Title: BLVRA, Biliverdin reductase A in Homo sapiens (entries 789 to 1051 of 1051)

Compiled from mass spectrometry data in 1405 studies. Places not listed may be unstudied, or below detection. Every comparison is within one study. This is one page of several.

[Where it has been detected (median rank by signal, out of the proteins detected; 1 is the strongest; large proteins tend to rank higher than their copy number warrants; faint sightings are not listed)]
  T2 cells [rank 3100 of 4700 (1 study)]
  LS174T cells [rank 3500 of 6000 (1 study)]
  OCI-AML5 cells [rank 3500 of 5900 (1 study)]
  D283 Med cells [rank 4500 of 9600 (1 study)]
  JeKo-1 cells [rank 3500 of 5500 (1 study)]
  intestinal organoid monolayers (Homo sapiens with microbial community) [rank 4000 of 6300 (1 study)]
  liver spheroids [rank 3900 of 5900 (1 study)]
  OCI-Ly1 cells [rank 4500 of 7900 (1 study)]
  JJN-3 cells [rank 4900 of 8400 (1 study)]
  colon goblet cells [rank 4500 of 6800 (1 study)]

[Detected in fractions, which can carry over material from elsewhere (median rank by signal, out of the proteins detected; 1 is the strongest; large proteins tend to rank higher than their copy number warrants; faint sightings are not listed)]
  blood, depleted of abundant proteins [rank 130 of 710 (1 study)]
  LNCaP cells, extracellular vesicles [rank 300 of 3800 (1 study)]
  HBEC3-KT cells, culture medium [rank 110 of 460 (1 study)]
  Huh7 cells, polysomes [rank 180 of 1100 (1 study)]
  iPSC-derived astrocytes, culture medium [rank 300 of 3100 (1 study)]
  MCF7 cells, cytosol [rank 160 of 810 (1 study)]
  HEK293F cells, cytosol [rank 310 of 2900 (1 study)]
  H3255 cells, culture medium [rank 170 of 840 (1 study)]
  HEK293F cells, cytoplasm [rank 450 of 5700 (1 study)]
  HCC4006 cells, culture medium [rank 180 of 850 (1 study)]
  BEAS-2B cells, cytoplasm [rank 390 of 3800 (1 study)]
  HEK293 cells, cytosol [rank 410 of 3500 (1 study)]
  HUVEC, culture medium [rank 400 of 3100 (1 study)]
  MHCCLM3 cells, extracellular vesicles [rank 290 of 1500 (1 study)]
  lung, soluble fraction [rank 380 of 2300 (1 study)]
  foreskin fibroblasts, cytoplasm [rank 610 of 5900 (1 study)]
  MDA-MB-231 cells, cytosol [rank 520 of 4200 (1 study)]
  hemodialysis filter membrane eluate, eluate [rank 270 of 1000 (1 study)]
  HEK293 cells, soluble fraction [rank 560 of 4300 (1 study)]
  H2228 cells, culture medium [rank 310 of 1300 (1 study)]
  neutrophils, cytosol [rank 340 of 1500 (1 study)]
  SiHa cells, cytoplasm [rank 430 of 2200 (1 study)]
  engineered vascular tissue, soluble extract [rank 860 of 8100 (1 study)]
  SW480 cells, extracellular vesicles [rank 440 of 2000 (1 study)]
  breast adipose tissue, extracellular vesicles [rank 470 of 2300 (1 study)]
  engineered vascular tissue, ECM-enriched extract (guanidine) [rank 880 of 7800 (1 study)]
  MIA PaCa-2 cells, soluble fraction [rank 440 of 2000 (1 study)]
  A549 cells, late endosomes (Homo sapiens with Influenza A virus) [rank 870 of 7200 (1 study)]
  HCT116 cells, culture medium [rank 500 of 2400 (1 study)]
  pancreatic ductal adenocarcinoma cells, secretome [rank 580 of 3100 (1 study)]
  SW480 cells, culture medium [rank 630 of 3700 (2 studies, 430 to 840)]
  PC-3 cells, extracellular vesicles [rank 640 of 3600 (1 study)]
  C-33 A cells, cytoplasm [rank 510 of 2300 (1 study)]
  MDA-MB-231 cells, sheddome supernatant [rank 500 of 2100 (1 study)]
  vascular smooth muscle cells, extracellular vesicles [rank 690 of 3900 (1 study)]
  IMR-90 cells, soluble fraction [rank 940 of 7100 (1 study)]
  A549 cells, early endosomes (Homo sapiens with Influenza A virus) [rank 960 of 7400 (1 study)]
  fibroblasts, cytosol [rank 910 of 6100 (1 study)]
  MDA-MB-468 cells, culture medium [rank 580 of 2400 (1 study)]
  MEG-01 cells, secretome [rank 570 of 2300 (1 study)]
  THP-1 cells, culture medium [rank 530 of 2000 (1 study)]
  MDA-MB-231 cells, culture medium [rank 630 of 2700 (3 studies, 320 to 880)]
  MCF10A cells, extracellular vesicles [rank 560 of 2100 (1 study)]
  MCF-7 cells, extracellular vesicles [rank 600 of 2300 (2 studies, 560 to 640)]
  umbilical vein endothelial cells, mitochondria (Homo sapiens with Acinetobacter baumannii) [rank 640 of 2600 (1 study)]
  spinal cord, synaptoneurosomes [rank 940 of 5500 (1 study)]
  fibroblasts, cytosol (Homo sapiens with Murine respirovirus) [rank 990 of 5900 (1 study)]
  glioblastoma cells, culture medium [rank 630 of 2300 (2 studies, 570 to 700)]
  U937 cells, culture medium [rank 610 of 2100 (1 study)]
  blood plasma, depleted of abundant proteins [rank 690 of 2600 (2 studies, 570 to 820)]
  PANC-1 cells, culture medium [rank 730 of 2800 (1 study)]
  PANC-1 cells, extracellular vesicles [rank 690 of 2500 (1 study)]
  angular gyrus, Sarkosyl-soluble fraction [rank 880 of 4000 (1 study)]
  LS1034 cells, culture medium [rank 1000 of 5700 (1 study)]
  HBEC34-KT cells, culture medium [rank 990 of 5000 (1 study)]
  iPSC-derived cortical neurons, insoluble fraction [rank 810 of 3200 (1 study)]
  fetal cortex cerebroids, cellular CHAPS-soluble fraction [rank 760 of 2700 (1 study)]
  Jurkat cells, extracellular vesicles [rank 940 of 4100 (2 studies, 660 to 1200)]
  IMR-90 cells, insoluble fraction [rank 1300 of 7300 (1 study)]
  iPSC-derived astrocytes, extracellular vesicles [rank 920 of 3600 (1 study)]
  white matter, extracellular vesicles [rank 930 of 3500 (1 study)]
  bronchial epithelial cells, mucus [rank 990 of 4000 (1 study)]
  brain microvascular endothelial cells, extracellular vesicles [rank 860 of 2900 (1 study)]
  nasal epithelial cells, mucus [rank 1000 of 4000 (1 study)]
  iPSC-derived astrocytes, extracellular vesicles (Homo sapiens with JC polyomavirus) [rank 1100 of 3600 (1 study)]
  K562 cells, NP-40-soluble fraction [rank 1400 of 5400 (1 study)]
  neuroblastoma xenograft, plasma membrane [rank 1200 of 4400 (1 study)]
  LAPC-4 cells, extracellular vesicles [rank 1500 of 5600 (1 study)]
  NGP cells, plasma membrane [rank 1500 of 5500 (1 study)]
  metastatic melanoma tissue, extracellular vesicles [rank 1600 of 6000 (1 study)]
  angular gyrus, sarkosyl-insoluble fraction [rank 2000 of 7500 (1 study)]

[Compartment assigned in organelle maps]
  cytosol [U2OS cells, Flp-In 293 cells, HEK293 cells, SGBS adipocytes, SGBS preadipocytes, iNeurons, iPSC-CMs, A549 cells]

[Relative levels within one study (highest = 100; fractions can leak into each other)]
  biliary tract cancer cell lines 100, autonomic ganglia cancer cell lines 95, kidney cancer cell lines 85, central nervous system cancer cell lines 63, down to urinary tract cancer cells 25
  MCF7 cells 100, HCC70 cells 100, SK-BR-3 cells 87, LCC2 cells 83, down to HCC1569 cells 39
  HCC1419 cells 100, MDA-MB-157 cells 91, T47D cells 89, MCF7 cells 72, down to BT-20 cells 33
  MDA-MB-231 cells 100, SUM185PE cells 98, MDA-MB-468 cells 96, HCC1937 cells 73, down to HCC2157 cells 50
  cortical neurons 100, neural progenitor cells 99, induced pluripotent stem cells 39
  Kupffer cells 100, liver sinusoidal endothelial cells 84, hepatic stellate cells 49
  foreskin fibroblasts 100, induced pluripotent stem cells 45, embryoid bodies 35
  RKO cells 100, induced pluripotent stem cells 88, HT-29 cells 15
  foreskin fibroblasts 100, embryonic stem cells 58, embryoid bodies 41
  Caki-2 cells 100, ACHN cells 77, A-498 cells 70, Caki-1 cells 28
  SD-1 cells 100, MM1 cells 85, SET-2 cells 79, UT-7 cells 67, down to MV4-11 cells 1
  SK-MEL-1 cells 100, SK-MEL-3 cells 37, G-361 cells 35, SH-4 cells 21, down to RPMI-7951 cells 16
  KARPAS-45 cells 100, CCRF-HSB-2 cells 65, HAL-01 cells 61, CCRF-SB cells 57, down to MN-60 cells 9
  COR-L24 cells 100, TT cells 81, KYSE-270 cells 58, SU.86.86 cells 29
  foreskin fibroblasts 100, embryonic stem cells 17, 2102Ep cells 13
  MKN cells 100, NUGC cells 49, HFE cells 48
  SK-N-AS cells 100, CAL-33 cells 98, HEK293T cells 45, Jurkat cells 45
  U2OS cells 100, RPE1 cells 79, HEK293T cells 67, HCT116 cells 48
  PLC/PRF/5 cells 100, SNU-387 cells 58, HepG2 cells 43, HLF cells 42, down to Huh7 cells 14
  NCI-H2030 cells 100, K562 cells 84, MCF7 cells 79, Jurkat cells 69, down to LPS141 cells 35
  PANC-1 cells 100, Panc 10.05 cells 37, SW1990 cells 31, MIA PaCa-2 cells 12, down to HPAC cells 7
  PLC/PRF/5 cells 100, SNU-387 cells 58, HepG2 cells 44, HLF cells 42, down to Huh7 cells 14
  NCI-H1975 cells culture medium 100, NCI-H1437 cells culture medium 87, NCI-H23 cells culture medium 41
  PANC-1 cells 100, PANC-1 and stellate cell co-culture 93, pancreatic stellate cells 12
  PANC-1 cells 100, PANC-1 and stellate cell co-culture 85, pancreatic stellate cells 39
  CaOV3 cells 100, SK-OV-3 cells 63, JHOC-5 cells 44, IGROV1 cells 34, down to NIH:OVCAR-3 cells 19
  fractions of neural stem cells: cytosol 100, whole 89, nucleus 23
  MOLM-16 cells 100, K562 cells 44, NOMO-1 cells 17
  fractions of HEK293T cells: whole 100, microsomes 63, REEP5-positive ER membrane vesicles 28

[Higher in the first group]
  human 22Rv1 prostate cancer cells; PeS-9 (4 µM, 48 h) vs DMSO vehicle: 1.7× (n=3)
  primary B cells isolated from human peripheral blood and cultured; EBV infection (4 days) vs uninfected: 1.7× (n=3)
  primary B cells isolated from human peripheral blood and cultured; EBV infection (7 days) vs uninfected: 2.5× (n=3)
  primary B cells isolated from human peripheral blood and cultured; EBV infection (14 days) vs uninfected: 3.9× (n=3)
  primary B cells isolated from human peripheral blood and cultured; EBV infection (28 days) vs uninfected: 5.1× (n=3)
  human Calu-3 cells; SARS-CoV-2 infection (24 h) vs mock: 1.8× (n=3)
  engineered cardiac microtissues from human embryonic stem cell-derived cardiomyocytes and fibroblasts; hESC-macrophage engraftment vs no macrophages, day 3: 1.9× (n=7)
  human cerebral organoids derived from stem cells; day 120 vs day 0 of differentiation: 1.3× (n=4)
  cerebrospinal fluid from human donors; 0.1% blood spike-in vs no blood: 4.2× (n=4)
  cerebrospinal fluid from human donors; 1% blood spike-in vs no blood: 34× (n=4)
  cerebrospinal fluid from human patients; subarachnoid hemorrhage vs control: 1.6× (n=4)
  colon mucosa from surgical resections of humans; inflamed Crohn's disease vs non-IBD control: 1.9× (n=8)
  10-week cortical organoids differentiated from human induced pluripotent stem cells vs human induced pluripotent stem cells (UCLiOO017-A-1 line); cortical organoids (IDMA medium) vs undifferentiated iPSCs: 4.9× (n=3)
  10-week cortical organoids differentiated from human induced pluripotent stem cells vs human induced pluripotent stem cells (UCLiOO017-A-1 line); cortical organoids (BrainPhys medium) vs undifferentiated iPSCs: 7.4× (n=3)
  secreted proteins in conditioned medium of cultured human cells; STM METTL3 inhibitor vs DMSO: 1.3× (n=4)
  human EW-3 Ewing sarcoma cells with doxycycline-inducible EWSR1-ERG shRNA; doxycycline-induced EWSR1-ERG knockdown vs untreated: 2.1× (n=3)
  patient-derived GNS166 glioma stem cells cultured as adherent neural stem cell cultures; 5 µM FRB44 vs untreated: 1.7× (n=4)
  patient-derived GNS166 glioma stem cells cultured as adherent neural stem cell cultures; 5 µM FRB56 vs untreated: 1.6× (n=4)
  human HCC827 lung adenocarcinoma cells; gefitinib-resistant HCC827/GR vs parental HCC827: 8.1× (n=3)
  crude chromatin fraction of human HEK293 cells; heat shock vs control: 2.8× (n=3)
  crude chromatin fraction of human HEK293 cells; heat shock followed by recovery vs control: 2.6× (n=3)
  human HEK293T cells; OX40L overexpression vs wild type: 1.8× (n=4)
  human HEK293T cells; MG132 vs DMSO in cysteine-free medium: 1.9× (n=4)
  human HEK293T cells; MLN4924 vs DMSO in cysteine-free medium: 1.5× (n=4)
  human hematopoietic stem cells cultured ex vivo; day 11 vs day 7 of culture: 1.8× (n=4)
  hepatic progenitor cells (day 9 of differentiation) derived from human embryonic stem cells; HNF4A DNA-binding domain deletion vs wild type, at day 9: 1.9× (n=4)
  immature hepatocytes (day 16 of differentiation) derived from human embryonic stem cells; HNF4A DNA-binding domain deletion vs wild type, at day 16: 2.3× (n=4)
  human HL-60 acute myeloid leukemia cells; venetoclax-azacitidine resistant subline vs parental: 3.9× (n=4)
  human HT-1080 cells; PSTK knockout vs wild type: 1.5× (n=5)
  human Huh7 hepatoma cells; SARS-CoV infection (48 h) vs mock: 1.3× (n=3)
  human imBMEP-A immortalized bone marrow erythroid progenitor cells; day 7 vs day 0 of differentiation: 1.7× (n=8)
  NP-40-soluble fraction of human IMR90 lung fibroblasts; replicative senescent vs proliferative, both ATP-supplemented: 1.6× (n=4)
  human hiPSC-derived Ngn2-induced neurons vs human hiPSCs; Ngn2-induced neurons (18 days) vs hiPSCs: 1.6× (n=2)
  human iPSC-derived NGN2-induced glial-free excitatory neurons (igNeurons) differentiated from iPSCs; 9 days of differentiation vs undifferentiated iPSCs: 3.7× (n=3)
  human iPSC-derived NGN2-induced glial-free excitatory neurons (igNeurons) differentiated from iPSCs; day 40 neurons vs undifferentiated iPSCs: 3.9× (n=3)
  human iPSC-derived cells carrying doxycycline-inducible NGN2, cultured feeder-free; day 7 of neuronal induction vs undifferentiated iPSCs: 3.6× (n=3)
  human iPSC-derived cells carrying doxycycline-inducible NGN2, cultured feeder-free; day 14 of neuronal induction vs undifferentiated iPSCs: 3.1× (n=3)
  human iPSC-derived cardiomyocytes; day 60 vs day 5 of maturation, wild type: 2.3× (n=3)
  human iPSC-derived cardiomyocytes; day 60 vs day 5 of maturation, cTnC D65A mutant: 5× (n=3)
  human induced pluripotent stem cells differentiated into keratinocytes in culture; passage 0 vs day 17 of differentiation: 5.5× (n=5)
  macrophages differentiated from human induced pluripotent stem cells; IFNγ plus LPS (48 h) vs untreated: 1.6× (n=3)
  human KOLF2.1J iPSCs differentiated into neurons in culture; day 7 of neuronal differentiation vs undifferentiated iPSCs: 1.8× (n=5)
  human KOLF2.1J iPSCs differentiated into neurons in culture; day 10 of neuronal differentiation vs undifferentiated iPSCs: 1.8× (n=5)
  human KOLF2.1J iPSCs differentiated into neurons in culture; day 14 of neuronal differentiation vs undifferentiated iPSCs: 1.9× (n=5)
  human KOLF2.1J iPSCs differentiated into neurons in culture; day 21 of neuronal differentiation vs undifferentiated iPSCs: 2.1× (n=5)
  human KOLF2.1J iPSCs differentiated into neurons in culture; day 28 of neuronal differentiation vs undifferentiated iPSCs: 2.3× (n=5)
  human JeKo-1 mantle cell lymphoma cells with CRISPR activation; CTL019 CAR-T cells (3 days) vs no CAR-T cells, non-targeting control: 2.4× (n=3)
  formalin-fixed paraffin-embedded liver tissue from patients with hepatocellular carcinoma; lymphocyte-rich hepatocellular carcinoma vs adjacent normal tissue: 2.5× (n=13)
  RIPA-soluble protein fraction of human liver tissue; severe alcohol-related hepatitis vs healthy liver: 3.2× (n=11)
  RIPA-soluble protein fraction of human liver tissue; severe alcohol-related hepatitis vs alcohol-related cirrhosis: 2× (n=12)
  human LUHMES cells differentiated towards neurons in culture; day 15 of differentiation vs day 0, wild type: 1.5× (n=3)
  surgically resected lung tissue from lung adenocarcinoma patients; lung adenocarcinoma vs matched adjacent normal lung: 1.5× (n=22)
  human MCF-7 breast cancer cells FACS-sorted from 3D spheroids; co-culture with neural progenitor cells vs spheroids alone: 1.4× (n=4)
  human MDA-MB-231 breast cancer cells; palbociclib (7 days) vs DMSO, in serum-containing medium: 1.5× (n=2)
  human MDA-MB-231 breast cancer cells; palbociclib (7 days) vs DMSO, serum-free medium for the last 24 h: 1.3× (n=3)
  human MDA-MB-231 triple-negative breast cancer cells; radioresistant vs parental (radiosensitive): 2.3× (n=3)
  human MHH-ES-1 Ewing sarcoma cells with doxycycline-inducible EWSR1-FLI1 shRNA; doxycycline-induced EWSR1-FLI1 knockdown vs untreated: 1.6× (n=3)
  neural progenitor cells differentiated from human induced pluripotent stem cells vs human induced pluripotent stem cells; neural progenitor cells vs pluripotent stem cells: 2.1× (n=6)
  hSYN1::dTomato-positive cells FACS-sorted from telencephalic organoids grown from human H9 dual reporter stem cells; day 120 vs day 40 in hSYN1::dTomato+ neurons: 1.7× (n=3)
  human OCI-Ly8 diffuse large B cell lymphoma cells; EZH2 inhibitor vs DMSO: 3.5× (n=4)
  human OCI-Ly8 diffuse large B cell lymphoma cells; DOT1L inhibitor plus EZH2 inhibitor vs DMSO: 2.6× (n=4)
  formalin-fixed paraffin-embedded pancreas tissue from people; acinar cell carcinoma vs normal: 1.6× (n=9)
  formalin-fixed paraffin-embedded pancreas tissue from people; pancreatic ductal adenocarcinoma vs normal: 1.7× (n=9)
  single human PC3 prostate cancer cells; cisplatin-induced drug-resistant cells vs parental: 4.1× (n=72)
  human RD embryonal rhabdomyosarcoma cells; STAU1 knockdown vs control: 3.4× (n=3)
  human RD-ES Ewing sarcoma cells with doxycycline-inducible EWSR1-FLI1 shRNA; doxycycline-induced EWSR1-FLI1 knockdown vs untreated: 2× (n=3)
  human SH-SY5Y neuroblastoma cells; FT671 vs DMSO, undifferentiated: 1.6× (n=3)
  human SH-SY5Y neuroblastoma cells infected with Trypanosoma cruzi; ST8Sia2 siRNA silencing vs transfection reagent alone, both infected with T. cruzi: 1.5× (n=3)
  full-thickness skin biopsies from leg wounds of healthy older adults; 7 days after wounding vs 1 day after wounding: 1.4× (n=14)
  intact dorsal forebrain-enriched telencephalic organoids grown from human H9 embryonic stem cells; day 60 vs day 40: 1.5× (n=3)
  post-mortem middle temporal lobe grey matter from human donors; early-onset Alzheimer's disease vs age-matched cognitively unimpaired younger controls: 2.1× (n=11)
  human THP-1 monocytic cells; 40 nM bis-HTE-dd-cGAMP for 18 h vs untreated: 2.1× (n=4)
  PMA-differentiated human THP-1 macrophages; LPS + IFNγ (48 h) vs PBS control: 2.1× (n=4)
  human U-2 OS osteosarcoma cells; IFN-γ (24 h) vs untreated control at 24 h: 2.6× (n=3)
  tissue-engineered human veins; reconditioning with whole blood vs decellularized: 3.5× (n=15)

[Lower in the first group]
  human 22Rv1 prostate cancer cells vs human RWPE-1 benign prostate epithelial cells; 22Rv1 prostate cancer cells vs benign RWPE-1 cells, both in MEM: 2.3× (n=3)
  human A375 melanoma cells; CR-1-31-B (10 nM, 36 h) vs DMSO: 1.5× (n=4)
  primary human brain astrocytes cultured from healthy cortical tissue; SARS-CoV-2 infection vs mock: 1.4× (n=3)
  primary human brain astrocytes cultured from healthy cortical tissue; HIV-1 and SARS-CoV-2 co-infection vs mock: 1.6× (n=3)
  sorted CD14++CD16- classical blood monocytes of adults; ARDS vs healthy control: 2.5× (n=4)
  human bone marrow reticulocytes vs human circulating reticulocytes isolated from peripheral blood; bone marrow (immature) reticulocytes vs circulating reticulocytes: 1.8× (n=4)
  human BT-549 breast cancer cells vs human MCF-10A breast epithelial cells; BT-549 triple-negative breast cancer cells vs non-tumorigenic MCF-10A cells: 1.6× (n=9)
  human neocortex-derived neuroepithelial stem cell cultures; 30 days of differentiation vs undifferentiated stem cells: 1.7× (n=3)
  human neocortex-derived neuroepithelial stem cell cultures; 60 days of differentiation vs undifferentiated stem cells: 2.3× (n=3)
  human neocortex-derived neuroepithelial stem cell cultures; 90 days of differentiation vs undifferentiated stem cells: 2.3× (n=3)
  human neocortex-derived neuroepithelial stem cell cultures; 120 days of differentiation vs undifferentiated stem cells: 2.3× (n=2)
  embryoid bodies differentiated from human hi12 iPSCs vs human hi12 induced pluripotent stem cells; embryoid bodies vs iPSCs: 1.3× (n=3)
  embryoid bodies differentiated from human HS980 embryonic stem cells vs human HS980 embryonic stem cells; embryoid body differentiation vs undifferentiated stem cells: 1.4× (n=3)
  human HEK293T cells; NDUFS2 knockout vs wild type: 1.5× (n=3)
  human Hep3B hepatoma cells with endogenous PNPLA3 (HiBiT-tagged); PNPLA3-I148M vs wild-type PNPLA3: 1.5× (n=8)
  human HFF-1 foreskin fibroblasts; HCMV infection (72 h) vs mock, in ZAP knockout cells: 1.7× (n=4)
  human HFFF-TERT fibroblasts; MG132 (from 2 h after infection) vs no MG132, in vaccinia virus infection at 12 h: 1.5× (n=3)
  induced hepatocytes differentiated from human iPSCs in culture vs human induced pluripotent stem cells; induced hepatocytes vs iPSCs, both control: 1.8× (n=5)
  human induced pluripotent stem cells 201B7 vs human dermal fibroblasts HDF1388 in culture; iPSC 201B7 vs parental dermal fibroblasts: 1.7× (n=3)
  human induced pluripotent stem cells differentiated into keratinocytes in culture; day 17 of differentiation vs day 0: 3× (n=5)
  human Ff-I01 iPSCs differentiated into hepatocyte-like cells in 2D culture; day 7 of differentiation vs day 0 iPSCs: 2.6× (n=3)
  human Ff-I01 iPSCs differentiated into hepatocyte-like cells in 2D culture; day 9 of differentiation vs day 0 iPSCs: 2× (n=3)
  human Ff-I01 iPSCs differentiated into hepatocyte-like cells in 2D culture; day 11 of differentiation vs day 0 iPSCs: 3.4× (n=3)
  human Ff-I01 iPSCs differentiated into hepatocyte-like cells in 2D culture; day 13 of differentiation vs day 0 iPSCs: 4.6× (n=3); this study has 2 more such comparisons
  human jejunal enteroids derived from adult stem cells; basal-out suspension culture vs Matrigel culture, both in differentiation medium for 6 days: 1.5× (n=4)
  human K029A melanoma cells; chronic BRAF-inhibitor resistant vs parental, both DMSO-treated: 2.1× (n=3)
  human K562 chronic myeloid leukemia cells and their imatinib-resistant derivative ImR; imatinib-resistant ImR vs parental K562, both drug-free: 2.1× (n=4)
  early-stage non-small cell lung cancer tumours; large cell neuroendocrine carcinoma vs adenocarcinoma: 1.3× (n=10)
  human MCF7 breast cancer cells; tamoxifen-resistant (TAMR) vs parental, both serum-starved and unstimulated: 1.6× (n=3)
  human MCF7 breast cancer cells; tamoxifen-resistant (TAMR) cells with 4-hydroxytamoxifen vs parental cells in normal medium: 1.6× (n=3)
  human MO3.13 oligodendroglial cell line; PMA vs untreated: 1.6× (n=3)
  in vitro differentiated human SGBS adipocytes; 10 µM TBBPA vs DMSO (8 days): 1.5× (n=4)
  human SW620 colorectal adenocarcinoma cells vs human SW480 colorectal adenocarcinoma cells; SW620 vs SW480 cells: 1.4× (n=3)
  human TIG-3 diploid fibroblast lines; c-Myc transformation vs hTERT/SV40 immortalized cells: 1.6× (n=3)
  human TIG-3 diploid fibroblast lines; H-RAS G12V transformation vs hTERT/SV40 immortalized cells: 2.3× (n=3)
  human naive pluripotent stem cells differentiated in 2D culture toward trophectoderm; 2% DMSO vs N2B27 medium without DMSO: 1.6×
  extracellular vesicles from human U266 multiple myeloma cells vs extracellular vesicles from human MM.1s multiple myeloma cells; U266 EVs vs MM.1s EVs: 9.1× (n=3)
  human UM-Chor1 chordoma cells expressing Cas9; TBXT-inhibiting DARPin D4 vs control DARPin E3_5, both with non-targeting sgRNA: 1.7× (n=3)

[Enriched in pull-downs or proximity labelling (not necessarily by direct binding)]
  streptavidin pull-downs of mitochondrial fractions from human cultured cells expressing TurboID (BF) fusions; NDUFA9 pull-down vs mitochondrial-targeted control, empty vector, DMSO: 2.9× (n=3)
  streptavidin pull-downs of mitochondrial fractions from human cultured cells expressing TurboID (BF) fusions; ATP5A pull-down vs mitochondrial-targeted control, empty vector, DMSO: 2.4× (n=3)
  streptavidin pull-downs of biotinylated proteins from human HEK293T cells expressing miniTurbo fusions; ZNF746 miniTurbo pull-down (DMSO) vs NLS-miniTurbo control: quantified only in ZNF746 DMSO (n=3)
  anti-FLAG pull-downs from human HEK293T cells; NUDT5 Y74F-3xFlag pull-down vs untagged control pull-down: 2.3× (n=3, technical repeats)
  streptavidin pull-downs of biotinylated proteins from human MRC-5/hTERT lung fibroblasts expressing TurboID fusions; STAT1-TurboID vs TurboID-GFP, no IFN-α2: 2.6× (n=3)

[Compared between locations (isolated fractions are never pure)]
  Homo sapiens; embryonal carcinoma cells vs foreskin fibroblasts: 7.2× lower (n=3)
  extracellular vesicles isolated by density gradient from postmortem brain tissue of individuals with Alzheimer's disease; density fraction 4 (endo-lysosomal-enriched EVs) vs fraction 1 (plasma membrane-enriched EVs): 1.7× lower (n=8)
  extracellular vesicles isolated by density gradient from postmortem brain tissue of individuals with Alzheimer's disease; density fraction 7 (mitochondria-enriched EVs) vs fraction 4 (endo-lysosomal-enriched EVs): 1.5× lower (n=8)
  archival FFPE triple-negative breast cancer tissue, laser-microdissected cellular neighborhoods; immune-enriched vs tumor-enriched cellular neighborhood: 2.5× higher (n=4)
  Homo sapiens CD4+ T cells; nucleus vs cytosol, resting cells: 6.2× lower (n=3)
  Homo sapiens CD4+ T cells; membrane/organelle fraction vs cytosol, resting cells: 3.9× lower (n=3)
  cortical brain tissue of healthy adult humans; isolated cerebral vessels vs bulk cortical tissue: 5.2× lower (n=4)
  Homo sapiens cultured cells; nucleus vs cytoplasm in mock-infected cells: 6.9× lower (n=4)
  Homo sapiens; embryonic stem cells vs foreskin fibroblasts: 5.9× lower (n=3)
  laser-capture microdissected formalin-fixed lung tissue from humans; fibroblastic foci vs IPF alveoli: 2× higher (n=12)
  Homo sapiens; fibroblasts vs iPSCs: 2.2× higher (n=3)
  Homo sapiens; foreskin fibroblasts vs H9 embryonic stem cells: 1.6× higher (n=3)
  Homo sapiens; foreskin fibroblasts vs HS980 embryonic stem cells: 1.7× higher (n=3)
  Homo sapiens foreskin fibroblasts; nuclear vs cytoplasmic fraction, mock-infected: 13× lower (n=3)
  Homo sapiens; HCT116 vs HCT15 cells, both with BSA vehicle: 1.7× lower (n=6)
  Homo sapiens HEK293F cells; nuclear fraction vs cytoplasmic fraction: 6.7× lower (n=4)
  human HEK293T cells expressing cleavable epitope-tagged REEP5; microsomes vs cell lysate: 1.6× lower (n=3)
  human HEK293T cells expressing cleavable epitope-tagged SEC61b; microsomes vs cell lysate: 1.8× lower (n=3)
  Homo sapiens; HepG2 cells vs PH5CH hepatocytes: 1.6× higher (n=3)
  Homo sapiens; HT-29 cells vs iPSCs: 5.7× lower (n=3)
  Homo sapiens; HUVECs vs iPSCs: 2.5× higher (n=3)
  Homo sapiens; KURAMOCHI vs NIHOVCAR3 cells: 1.7× higher (n=6)
  Homo sapiens; KURAMOCHI vs CAOV3 cells: 3.2× lower (n=6)
  Homo sapiens; monocytes vs CD8+ T cells: 4.6× higher (n=4)
  serum-free conditioned medium of human MRC5 lung fibroblasts; extracellular vesicle fraction vs soluble factor fraction: 3.6× higher (n=5)
  human neural stem cells; nucleus vs whole cell input: 2.9× lower (n=4)
  human neural stem cells; nucleus vs cytosol: 3.5× lower (n=4)
  Homo sapiens; stroma vs tumor epithelium: 2.7× higher (n=15)
  Homo sapiens; red blood cells vs dermal interstitial fluid: 6.8× higher (n=5)

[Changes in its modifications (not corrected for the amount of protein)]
  K209 acetylation (P53004): human HAP1 cells; HDAC3 knockout with catalytically inactive HDAC3 vs wild type: 1.8× lower (n=3)
  K269 acetylation (P53004): human HAP1 cells; HDAC3 knockout with catalytically inactive HDAC3 vs wild type: 1.7× lower (n=3)
  K8 acetylation (P53004): human HAP1 cells; HDAC3 knockout with catalytically inactive HDAC3 vs wild type: 1.5× lower (n=3)
  S237 phosphorylation (P53004): human cardiac myocytes (HCM) in culture; 10% serum (10 min) vs untreated: 1.6× lower (n=4)
  S237 phosphorylation (P53004): human ML-1 cells; 10% serum (10 min) vs untreated: 1.5× lower (n=4)